APZ42_017098 Sulfite oxidase, Daphnia magna

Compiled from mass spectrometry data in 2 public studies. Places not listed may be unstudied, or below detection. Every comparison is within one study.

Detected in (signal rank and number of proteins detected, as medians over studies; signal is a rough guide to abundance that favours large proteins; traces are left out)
  gut; no. 1300 of 5000 (1 study)
  whole body; no. 1300 of 4400 (1 study)
  whole organism; no. 1200 of 2300 (1 study)